DNA-directed RNA polymerase subunit beta (DKFZp686D10173) in Homo sapiens [Q7Z3R8]

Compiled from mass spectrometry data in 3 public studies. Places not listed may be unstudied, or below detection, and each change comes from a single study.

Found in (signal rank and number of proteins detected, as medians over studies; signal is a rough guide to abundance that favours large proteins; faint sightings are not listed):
  AML cells — #3100 of 5700 (1 study)
  T2 cells — #2900 of 4700 (1 study)
  THP-1 cells — #3200 of 4800 (1 study)